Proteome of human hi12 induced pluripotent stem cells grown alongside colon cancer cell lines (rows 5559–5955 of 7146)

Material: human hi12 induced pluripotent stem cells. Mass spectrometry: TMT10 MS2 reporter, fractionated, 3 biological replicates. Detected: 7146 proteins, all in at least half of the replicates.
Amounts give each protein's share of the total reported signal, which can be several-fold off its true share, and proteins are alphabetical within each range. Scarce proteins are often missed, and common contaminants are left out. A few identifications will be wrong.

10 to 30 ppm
- ABCB8 [Q9NUT2]
- ACBD6 [Q9BR61]
- ACBD7 [Q8N6N7]
- ACOT11 [Q8WXI4]
- ACTR1B [P42025]
- ACYP1 [P07311]
- ADAM15 [Q13444]
- ADAT1 [Q9BUB4]
- ADGRE5 [P48960]
- AEBP2 [Q6ZN18]
- AFG2B [Q9BVQ7]
- AFTPH [Q6ULP2]
- AJUBA [Q96IF1]
- AKR7L [Q8NHP1]
- ALG2 [Q9H553]
- ALPK3 [Q96L96]
- ALS2 [Q96Q42]
- ANKIB1 [Q9P2G1]
- ANKRD27 [Q96NW4]
- ANXA10 [Q9UJ72]
- AP3S1 [Q92572]
- APBB2 [Q92870]
- APOO [Q9BUR5]
- APOOL [Q6UXV4]
- APTX [Q7Z2E3]
- ARFRP1 [Q13795]
- ARHGAP22 [Q7Z5H3]
- ARHGEF10L [Q9HCE6]
- ARHGEF26 [Q96DR7]
- ARK2N [Q96B23]
- ARL13B [Q3SXY8]
- ARL6 [Q9H0F7]
- ASAH1 [Q13510]
- ASAP2 [O43150]
- ASF1A [Q9Y294]
- ATG10 [Q9H0Y0]
- ATG101 [Q9BSB4]
- ATP11A [P98196]
- ATRIP [Q8WXE1]
- AUH [Q13825]
- AZI2 [Q9H6S1]
- B2M [P61769]
- BAK1 [Q16611]
- BCL9 [O00512]
- BICRA [Q9NZM4]
- BLOC1S1 [P78537]
- BLOC1S6 [Q9UL45]
- BMI1 [P35226]
- BORCS5 [Q969J3]
- BRK1 [Q8WUW1]
- C11orf68 [Q9H3H3]
- C15orf40 [Q8WUR7]
- C1GALT1C1 [Q96EU7]
- C1orf122 [Q6ZSJ8]
- C2orf69 [Q8N8R5]
- CADM1 [Q9BY67]
- CAMKMT [Q7Z624]
- CARS [E9PLP0]
- CCDC152 [Q4G0S7]
- CCDC8 [Q9H0W5]
- CCND2 [P30279]
- CCNDBP1 [O95273]
- CCPG1 [Q9ULG6]
- CD59 [P13987]
- CDC42EP1 [Q00587]
- CDK2AP1/CDK2AP2 [O14519]
- CDK8/CDK19 [P49336]
- CDO1 [Q16878]
- CDR2L [Q86X02]
- CEBPB [P17676]
- CENPT [Q96BT3]
- CENPU [Q71F23]
- CERS2 [Q96G23]
- CHD9 [Q3L8U1]
- CHMP3 [Q9Y3E7]
- CHPF2 [Q9P2E5]
- CLCN7 [P51798]
- CLDND1 [D6RC11]
- COMMD6 [Q7Z4G1]
- COMTD1 [Q86VU5]
- COP1 [Q8NHY2]
- COQ9 [O75208]
- COX11 [Q9Y6N1]
- COX19 [Q49B96]
- COX5A [P20674]
- COX7B [P24311]
- COX7C [P15954]
- CRTC3 [Q6UUV7]
- CRYZL1 [O95825]
- CSPG4 [Q6UVK1]
- CTSL [P07711]
- CYB5R1 [Q9UHQ9]
- CYP20A1 [Q6UW02]
- DALRD3 [Q5D0E6]
- DAP [P51397]
- DCAF5 [Q96JK2]
- DDA1 [Q9BW61]
- DENND10/DENND10P1 [Q8TCE6]
- DENND5B [Q6ZUT9]
- DNAJC15 [Q9Y5T4]
- DNLZ [Q5SXM8]
- DPAGT1 [Q9H3H5]
- DPH1 [Q9BZG8]
- DSE [Q9UL01]
- DTNB [O60941]
- DUSP12 [Q9UNI6]
- DYNLL1 [P63167]
- DYNLRB1/DYNLRB2 [Q9NP97]
- DYSF [O75923]
- E4F1 [Q66K89]
- EAPP [Q56P03]
- EDEM3 [Q9BZQ6]
- EEF1AKMT2 [Q5JPI9]
- EGFL7 [Q9UHF1]
- ELL2 [O00472]
- EMC3 [Q9P0I2]
- ENDOD1 [O94919]
- ENGASE [Q8NFI3]
- EPHX2 [P34913]
- ERICH1 [Q86X53]
- ESCO2 [Q56NI9]
- EXOSC3 [Q9NQT5]
- FAAP100 [Q0VG06]
- FAM204A [Q9H8W3]
- FAM32A [Q9Y421]
- FAM3A [P98173]
- FBXO22 [Q8NEZ5]
- FIRRM [Q9NSG2]
- FUT8 [Q9BYC5]
- G2E3 [Q7L622]
- G6PC3 [Q9BUM1]
- GALK2 [Q01415]
- GALNT12 [Q8IXK2]
- GALNT14 [Q96FL9]
- GALNT4 [Q8N4A0]
- GATD1 [Q8NB37]
- GDAP2 [Q9NXN4]
- GEMIN7 [Q9H840]
- GGT7 [Q9UJ14]
- GLRX5 [Q86SX6]
- GNPTAB [Q3T906]
- GPATCH11 [Q8N954]
- GPCPD1 [Q9NPB8]
- GSTM4 [Q03013]
- HABP4 [Q5JVS0]
- HAGH [Q16775]
- HKDC1 [Q2TB90]
- IFFO2 [Q5TF58]
- IFT57 [Q9NWB7]
- IFT88 [Q13099]
- IL13RA1 [P78552]
- ILRUN [Q9H6K1]
- INO80B [Q9C086]
- INPP5K [Q9BT40]
- INSR [P06213]
- IQCB1 [Q15051]
- IRF2BP2 [Q7Z5L9]
- ISOC2 [Q96AB3]
- ITPA [Q9BY32]
- ITPRID2 [P28290]
- KCTD14 [Q9BQ13]
- KGD4 [P82909]
- KIFAP3 [Q92845]
- KLHL26 [Q53HC5]
- KRAS [P01116]
- L3MBTL3 [Q96JM7]
- LCMT2 [O60294]
- LMBRD2 [Q68DH5]
- LNPEP [Q9UIQ6]
- LNX2 [Q8N448]
- LPCAT3 [Q6P1A2]
- LRAT [O95237]
- LRCH1 [Q9Y2L9]
- LTO1 [Q8WV07]
- MAFG [O15525]
- MAML1 [Q92585]
- MAP3K2 [Q9Y2U5]
- MAPK13 [O15264]
- MAPK1IP1L [Q8NDC0]
- MAPK7 [Q13164]
- MBD1 [Q9UIS9]
- MCAT [Q8IVS2]
- MCL1 [Q07820]
- MCUB [Q9NWR8]
- METTL15 [A6NJ78]
- METTL26 [Q96S19]
- METTL9 [Q9H1A3]
- MFHAS1 [Q9Y4C4]
- MGAT4B [Q9UQ53]
- MICAL2 [O94851]
- MICALL2 [Q8IY33]
- MICU2 [Q8IYU8]
- MIGA2 [Q7L4E1]
- MLLT10 [P55197]
- MLYCD [O95822]
- MMAB [Q96EY8]
- MMACHC [Q9Y4U1]
- MMGT1 [Q8N4V1]
- MON1B [Q7L1V2]
- MOSPD2 [Q8NHP6]
- MRPL30 [Q8TCC3]
- MRPL34 [Q9BQ48]
- MRPL4 [Q9BYD3]
- MRPL40 [Q9NQ50]
- MRPL51 [Q4U2R6]
- MRPL55 [Q7Z7F7]
- MSL3 [Q8N5Y2]
- MT-CO2 [P00403]
- MTCH2 [Q9Y6C9]
- MTFMT [Q96DP5]
- MTMR3 [Q13615]
- MTNAP1 [Q9BSJ5]
- MTRF1L [Q9UGC7]
- MTX2 [O75431]
- MYADM [Q96S97]
- NAA40 [Q86UY6]
- NBDY [A0A0U1RRE5]
- NBEA [Q8NFP9]
- NCKAP5L [Q9HCH0]
- NDOR1 [Q9UHB4]
- NDUFA6 [P56556]
- NDUFA7 [O95182]
- NDUFB3 [O43676]
- NDUFS7 [O75251]
- NEK7 [Q8TDX7]
- NKIRAS2 [Q9NYR9]
- NRDE2 [Q9H7Z3]
- NTHL1 [P78549]
- NUB1 [Q9Y5A7]
- NUDT16 [Q96DE0]
- NUDT2 [P50583]
- ORAI1 [Q96D31]
- OSTF1 [Q92882]
- OXNAD1 [Q96HP4]
- PALB2 [Q86YC2]
- PAN2 [Q504Q3]
- PANK3 [Q9H999]
- PAXIP1 [Q6ZW49]
- PCBD2 [Q9H0N5]
- PCIF1 [Q9H4Z3]
- PCLAF [Q15004]
- PDP2 [Q9P2J9]
- PDPK1/PDPK2P [O15530]
- PDXP [Q96GD0]
- PEX11B [O96011]
- PEX3 [P56589]
- PHC2 [Q8IXK0]
- PHF21A [Q96BD5]
- PI4K2B [Q8TCG2]
- PIAS4 [Q8N2W9]
- PIGK [Q92643]
- PIGO [Q8TEQ8]
- PIGS [Q96S52]
- PIK3CA [P42336]
- PLA2G15 [Q8NCC3]
- PLA2G4A [P47712]
- PLCD3 [Q8N3E9]
- PLD1 [Q13393]
- PLEKHG2 [Q9H7P9]
- PLEKHJ1 [Q9NW61]
- PNO1 [Q9NRX1]
- POLE4 [Q9NR33]
- POLI [Q9UNA4]
- POLR3K [Q9Y2Y1]
- POP7 [O75817]
- PPCDC [Q96CD2]
- PPP1R13B [Q96KQ4]
- PPP1R35 [Q8TAP8]
- PPP3CC [P48454]
- PSEN1 [P49768]
- PTGIS [Q16647]
- PTGR2 [Q8N8N7]
- R3HDM2 [Q9Y2K5]
- RAB15 [P59190]
- RAB25 [P57735]
- RAB33B [Q9H082]
- RAPGEF2 [Q9Y4G8]
- RBM24/RBM38 [Q9BX46]
- RCOR3 [Q9P2K3]
- RDH13 [Q8NBN7]
- REEP6 [Q96HR9]
- REL [Q04864]
- RETREG3 [Q86VR2]
- RFT1 [Q96AA3]
- RFWD3 [Q6PCD5]
- RHBDF1 [Q96CC6]
- RHOT1 [Q8IXI2]
- RILPL1 [Q5EBL4]
- RING1 [Q06587]
- RNASEH1 [O60930]
- RNASEH2C [Q8TDP1]
- RNASEL [Q05823]
- RNF7 [Q9UBF6]
- RNPC3 [Q96LT9]
- RSPRY1 [Q96DX4]
- SAC3D1 [A6NKF1]
- SALL3 [Q9BXA9]
- SAP30 [O75446]
- SARAF [Q96BY9]
- SARG [Q9BW04]
- SCAMP4 [Q969E2]
- SCAP [Q12770]
- SCO2 [O43819]
- SDF2 [Q99470]
- SDHAF2 [Q9NX18]
- SDHAF3 [Q9NRP4]
- SEC11C [Q9BY50]
- SELENOK [Q9Y6D0]
- SGTB [Q96EQ0]
- SH3D19 [Q5HYK7]
- SH3RF1 [Q7Z6J0]
- SHKBP1 [Q8TBC3]
- SHROOM1 [Q2M3G4]
- SLC12A4 [Q9UP95]
- SLC43A1 [O75387]
- SLC5A3 [P53794]
- SLC7A6OS [Q96CW6]
- SLIT3 [O75094]
- SLX9 [Q9NSI2]
- SMO [Q99835]
- SNAPC1 [Q16533]
- SNX30 [Q5VWJ9]
- SNX33 [Q8WV41]
- SORBS3 [O60504]
- SP2 [Q02086]
- SRSF8 [Q9BRL6]
- SRXN1 [Q9BYN0]
- SSBP4 [Q9BWG4]
- ST3GAL1 [Q11201]
- STAMBPL1 [Q96FJ0]
- STBD1 [O95210]
- STK11 [Q15831]
- STK35 [Q8TDR2]
- STX2 [P32856]
- SUMO3 [P55854]
- SURF1 [Q15526]
- SURF4 [O15260]
- SVIP [Q8NHG7]
- SYNJ1 [O43426]
- SYNM [O15061]
- SYVN1 [Q86TM6]
- TAF1C [Q15572]
- TAF5L [O75529]
- TAOK3 [Q9H2K8]
- TBC1D2 [Q9BYX2]
- TBC1D20 [Q96BZ9]
- TIGAR [Q9NQ88]
- TMED3 [Q9Y3Q3]
- TMEM9 [Q9P0T7]
- TMT1B [Q6UX53]
- TNFRSF12A [Q9NP84]
- TNRC6A [Q8NDV7]
- TOR1A [O14656]
- TRAF3IP2 [O43734]
- TRIM27 [P14373]
- TRIM47 [Q96LD4]
- TSC22D2 [O75157]
- TSSC4 [Q9Y5U2]
- TTC13 [Q8NBP0]
- TTC31 [Q49AM3]
- TUBGCP6 [Q96RT7]
- TWSG1 [Q9GZX9]
- UBE2J1 [Q9Y385]
- UBOX5 [O94941]
- UFC1 [Q9Y3C8]
- UQCR10 [Q9UDW1]
- USP37 [Q86T82]
- USP38 [Q8NB14]
- USP42 [Q9H9J4]
- VMA22 [Q96NT0]
- VPS37A [Q8NEZ2]
- VPS37C [A5D8V6]
- VPS39 [Q96JC1]
- VPS50 [Q96JG6]
- WDCP [Q9H6R7]
- WDR35 [Q9P2L0]
- WDR45B [Q5MNZ6]
- WDR89 [Q96FK6]
- XPR1 [Q9UBH6]
- XXYLT1 [Q8NBI6]
- XYLT1 [Q86Y38]
- YIPF5 [Q969M3]
- ZBTB7A [O95365]
- ZC3HAV1L [Q96H79]
- ZFAND5 [O76080]
- ZFP64 [Q9NTW7]
- ZFX [P17010]
- ZNF277 [Q9NRM2]
- ZNF346 [Q9UL40]
- ZNF428 [Q96B54]
- ZNF440 [Q8IYI8]
- ZNF507 [Q8TCN5]
- ZNF579 [Q8NAF0]
- ZNF587B/ZNF552/ZNF814 [E7ETH6]
- ZNF618 [Q5T7W0]
- ZNF90 [Q03938]
- ZNF93 [P35789]